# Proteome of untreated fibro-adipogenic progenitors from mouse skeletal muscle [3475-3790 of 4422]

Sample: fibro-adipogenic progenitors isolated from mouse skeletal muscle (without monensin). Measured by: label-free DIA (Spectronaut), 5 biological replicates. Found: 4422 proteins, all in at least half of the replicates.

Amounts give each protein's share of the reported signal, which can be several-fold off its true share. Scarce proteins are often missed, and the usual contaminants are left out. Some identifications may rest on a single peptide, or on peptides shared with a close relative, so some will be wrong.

rank	gene	abundance (ppm)	found_in
3475	Guk1	27	5/5
3476	Odr4	27	5/5
3477	Mrpl22	27	5/5
3478	Gcc1	27	5/5
3479	Cdc42ep4	27	5/5
3480	Rdh13	27	5/5
3481	Golga7	27	5/5
3482	Anapc4	27	5/5
3483	Ptdss2	27	5/5
3484	Rab8b	27	5/5
3485	Agap3	27	5/5
3486	Fosl2	27	5/5
3487	Cul7	27	5/5
3488	Ppp1r12c	27	5/5
3489	Heatr5a	27	5/5
3490	RO60	27	5/5
3491	Ubr2	27	5/5
3492	H3-5/H3-3a	27	5/5
3493	Pmm1	27	5/5
3494	Coq3	26	5/5
3495	Washc4	26	5/5
3496	Rnf114	26	5/5
3497	Mcm6	26	5/5
3498	Cd1d1	26	5/5
3499	Mib1	26	5/5
3500	Gripap1	26	5/5
3501	Cggbp1	26	5/5
3502	Mrpl46	26	5/5
3503	Rwdd4	26	5/5
3504	Tbl1x	26	5/5
3505	Zdhhc5	26	5/5
3506	Mink1	26	5/5
3507	Arrb1	26	5/5
3508	Znf706	26	5/5
3509	Nudt2	26	5/5
3510	Anapc5	26	5/5
3511	Paf1	26	5/5
3512	Pum3	26	5/5
3513	Ube3c	26	5/5
3514	Dnajb9	26	5/5
3515	Med22	26	5/5
3516	Snap47	26	5/5
3517	Nat10	26	5/5
3518	Itih2	26	5/5
3519	Rmdn3	26	5/5
3520	Gstk1	26	5/5
3521	Tpd52	26	5/5
3522	Thoc3	26	5/5
3523	Rbm4/Rbm4b	26	5/5
3524	Stxbp3	26	5/5
3525	Hgf	26	5/5
3526	Git1	26	5/5
3527	Cdc27	26	4/5
3528	Slc4a7	26	4/5
3529	Rdh14	26	5/5
3530	Ubl4a	26	5/5
3531	Mmp11	26	5/5
3532	Wdr45b	26	5/5
3533	Gtf2b	26	4/5
3534	Spryd7	26	5/5
3535	Gdf2	26	4/5
3536	Cdk7	26	5/5
3537	Pdcd11	26	5/5
3538	Myo6	26	5/5
3539	Ifi35	26	5/5
3540	Nosip	25	5/5
3541	Xpo7	25	5/5
3542	Wdr44	25	5/5
3543	Arpc1a	25	5/5
3544	Abr	25	5/5
3545	Zfand6	25	5/5
3546	Acbd6	25	5/5
3547	Usp15	25	5/5
3548	Fzd7	25	5/5
3549	Git2	25	5/5
3550	Pwp1	25	5/5
3551	Arid1a	25	5/5
3552	Rwdd1	25	5/5
3553	Acy1	25	5/5
3554	Hagh	25	5/5
3555	Zfpl1	25	5/5
3556	Trmt6	25	5/5
3557	Steap4	25	4/5
3558	Tubg1	25	5/5
3559	Sun1	25	5/5
3560	Mrpl58	25	5/5
3561	Atrx	25	5/5
3562	Maip1	25	5/5
3563	Tbl1xr1	25	5/5
3564	Hmgn3	25	5/5
3565	Sde2	25	5/5
3566	Shmt1	25	5/5
3567	Kif3b	25	5/5
3568	Pml	25	5/5
3569	Ahsa2	25	5/5
3570	Vps45	25	5/5
3571	Col18a1	25	4/5
3572	Wapl	25	5/5
3573	Rab13	25	4/5
3574	Pigs	25	5/5
3575	Vcpip1	25	5/5
3576	Pnpt1	25	5/5
3577	Ubr7	25	5/5
3578	Lyar	25	5/5
3579	Vps11	25	5/5
3580	Ddx54	25	5/5
3581	Rabep1	25	5/5
3582	Kcmf1	25	5/5
3583	Nipsnap3b	25	5/5
3584	Isy1	25	5/5
3585	Eml4	25	5/5
3586	Thumpd3	25	5/5
3587	Ppp4r3a	25	5/5
3588	Pacs1	25	5/5
3589	Asap2	25	5/5
3590	Khdc4	25	5/5
3591	Bmpr2	25	5/5
3592	Nfkb1	25	5/5
3593	Mcl1	24	5/5
3594	Wdr26	24	5/5
3595	Gpat4	24	5/5
3596	Pbrm1	24	5/5
3597	Dhx30	24	5/5
3598	Slc27a1	24	5/5
3599	Acot2	24	5/5
3600	Ptges2	24	5/5
3601	Ssc5d	24	5/5
3602	Ext1	24	5/5
3603	Cic	24	4/5
3604	Zw10	24	5/5
3605	Ddx56	24	5/5
3606	Rnf7	24	5/5
3607	Ate1	24	5/5
3608	Eif1ad	24	5/5
3609	Zdhhc13	24	5/5
3610	Mrpl3	24	5/5
3611	Ogn	24	5/5
3612	Vrk1	24	5/5
3613	Tbl3	24	5/5
3614	Pomp	24	5/5
3615	Wdr91	24	5/5
3616	Sh3bp1	24	5/5
3617	Kiaa2013	24	5/5
3618	Hmgcr	24	5/5
3619	Nmral1	24	5/5
3620	Trim56	24	5/5
3621	Pus10	24	5/5
3622	Auh	24	5/5
3623	Hspa12a	24	5/5
3624	Aldh1a1	24	5/5
3625	Scrn3	24	5/5
3626	Prpsap2	24	5/5
3627	Stn1	24	5/5
3628	Fbxo30	24	5/5
3629	Ggt5	24	5/5
3630	Mrps10	24	5/5
3631	Tnfrsf26	24	5/5
3632	Acbd5	24	5/5
3633	Prrc2b	24	5/5
3634	Itfg1	24	5/5
3635	Rgs10	24	5/5
3636	Aarsd1	24	5/5
3637	Mlf2	24	5/5
3638	Slfn5	24	5/5
3639	Lrp6	24	5/5
3640	Las1l	24	5/5
3641	Cant1	24	5/5
3642	Kcne4	24	5/5
3643	Pdcd2	24	5/5
3644	Nmi	24	4/5
3645	Tgoln1	24	5/5
3646	Ttc33	24	5/5
3647	Ccl2	24	4/5
3648	Max	24	5/5
3649	Heg1	24	5/5
3650	Gorasp1	23	5/5
3651	Znf830	23	5/5
3652	Mpzl1	23	5/5
3653	Creld1	23	5/5
3654	Dcp1a	23	5/5
3655	Aga	23	5/5
3656	Cds2	23	5/5
3657	Osbpl9	23	5/5
3658	F2r	23	5/5
3659	Timm29	23	5/5
3660	Ddx24	23	5/5
3661	Dip2b	23	5/5
3662	Afdn	23	5/5
3663	Phax	23	5/5
3664	Rassf8	23	5/5
3665	Mid1	23	5/5
3666	Obsl1	23	5/5
3667	Gng10	23	5/5
3668	Wdr3	23	5/5
3669	Atp7a	23	5/5
3670	Trip13	23	4/5
3671	Phyhipl	23	5/5
3672	Pef1	23	5/5
3673	Ttc27	23	5/5
3674	Raet1e	23	4/5
3675	Ddhd2	23	5/5
3676	Jun	23	4/5
3677	Adnp	23	5/5
3678	Nup37	23	5/5
3679	Ptcd3	23	5/5
3680	Foxp1	23	5/5
3681	Ccdc43	23	5/5
3682	Hmgn5	23	5/5
3683	Maff	23	5/5
3684	Etfrf1	23	5/5
3685	Atp6ap2	23	5/5
3686	Fcho2	23	5/5
3687	Raver1	23	5/5
3688	Ythdc1	23	3/5
3689	Mios	23	5/5
3690	Exoc2	23	5/5
3691	Mrpl21	23	5/5
3692	Trmt2a	22	5/5
3693	Dph6	22	5/5
3694	Hdac2	22	5/5
3695	Spon1	22	5/5
3696	Ehbp1l1	22	5/5
3697	Gcc2	22	5/5
3698	Gabpa	22	5/5
3699	Cnot4	22	5/5
3700	Tpst1	22	5/5
3701	Ltbp2	22	5/5
3702	Pank4	22	5/5
3703	Cdk2	22	5/5
3704	Daam1	22	5/5
3705	Med15	22	5/5
3706	Hat1	22	4/5
3707	Msh2	22	5/5
3708	C3	22	5/5
3709	Jagn1	22	5/5
3710	Drap1	22	5/5
3711	Ccdc127	22	5/5
3712	Chlsn	22	5/5
3713	Ddx27	22	5/5
3714	Atg5	22	5/5
3715	Rab11fip5	22	5/5
3716	Coasy	22	5/5
3717	Rfc3	22	4/5
3718	Commd4	22	5/5
3719	Mecp2	22	5/5
3720	Parvb	22	5/5
3721	Srgap2	22	5/5
3722	Lipe	22	3/5
3723	Wbp4	22	5/5
3724	Tap1	22	4/5
3725	Prrx1	22	5/5
3726	Ifrd1	22	5/5
3727	Tprg1l	22	5/5
3728	Tmem87b	22	5/5
3729	Ndn	22	5/5
3730	Rbm27	22	5/5
3731	Ckm	22	4/5
3732	Nherf2	22	5/5
3733	Dnajc24	22	4/5
3734	Pawr	22	4/5
3735	Mrpl27	22	5/5
3736	Tmem63a	22	5/5
3737	Lsp1	22	5/5
3738	Dnajc9	22	5/5
3739	Kti12	22	5/5
3740	Yars2	22	5/5
3741	Nip7	22	5/5
3742	Xrcc1	22	5/5
3743	Becn1	22	5/5
3744	Tmx4	22	5/5
3745	Fmnl3	22	5/5
3746	Rrp1b	22	5/5
3747	Cisd3	22	5/5
3748	Herc4	22	5/5
3749	Matn2	22	5/5
3750	Pi4k2b	22	5/5
3751	Ephb2	22	5/5
3752	Fn3krp	21	5/5
3753	Nudt3	21	5/5
3754	Rpp25l	21	5/5
3755	Minpp1	21	5/5
3756	Gvin1	21	5/5
3757	Zc3h4	21	5/5
3758	Gatad2a	21	5/5
3759	Agfg2	21	5/5
3760	Cxcl14	21	5/5
3761	Hmgb3	21	5/5
3762	Epdr1	21	5/5
3763	Nudt7	21	5/5
3764	Angpt4	21	5/5
3765	Elovl1	21	5/5
3766	Cmtr1	21	5/5
3767	Fhod1	21	5/5
3768	Zc3h14	21	5/5
3769	Crbn	21	5/5
3770	Exoc8	21	5/5
3771	Prkg1	21	5/5
3772	Slc25a22	21	5/5
3773	Pik3ca	21	5/5
3774	Gulp1	21	5/5
3775	Bloc1s5	21	5/5
3776	Ddx41	21	5/5
3777	Dhdh	21	4/5
3778	Lonp2	21	5/5
3779	Furin	21	5/5
3780	Sumo3	21	5/5
3781	Igfbp6	21	5/5
3782	Ahctf1	21	5/5
3783	Yes1	21	5/5
3784	Trip4	21	5/5
3785	Ltv1	21	5/5
3786	Gbp3	21	5/5
3787	Cldnd1	21	5/5
3788	Mrps18b	21	5/5
3789	Smyd5	21	5/5
3790	Msh6	21	4/5